# Schizosaccharomyces pombe aah3 Alpha-amylase 3 [Q9Y7S9]

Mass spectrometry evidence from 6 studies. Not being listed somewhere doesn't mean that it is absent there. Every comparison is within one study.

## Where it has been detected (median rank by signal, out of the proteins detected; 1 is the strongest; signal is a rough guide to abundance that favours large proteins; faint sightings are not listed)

cultured cells: rank 1100 of 2400 (4 studies, 740 to 1300)

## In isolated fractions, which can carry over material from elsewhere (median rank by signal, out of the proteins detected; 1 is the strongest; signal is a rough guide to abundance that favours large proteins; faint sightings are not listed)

cultured cells, culture medium: rank 190 of 2800 (1 study)

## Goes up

phosphate starvation for 12 h vs phosphate-replete medium — culture medium of Schizosaccharomyces pombe cells grown in defined synthetic medium for 12 h — 1.6x (n=3)

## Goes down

phosphate-free medium for 12 h vs before starvation — Schizosaccharomyces pombe whole-cell lysates — 1.7x
phosphate-free medium for 24 h vs before starvation — Schizosaccharomyces pombe whole-cell lysates — 2.4x